**Oryza sativa Heme oxygenase 1, chloroplastic (HO1)**

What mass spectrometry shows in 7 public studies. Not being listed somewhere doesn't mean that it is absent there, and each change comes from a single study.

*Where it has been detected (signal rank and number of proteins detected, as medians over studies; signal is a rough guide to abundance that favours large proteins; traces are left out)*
- seedling: no. 1500 of 4200 (1 study)
- leaf: no. 2100 of 7500 (5 studies, 280 to 4500)
- shoot (Oryza sativa with Rhizoctonia solani): no. 2600 of 4300 (1 study)
- shoot: no. 2700 of 4300 (1 study)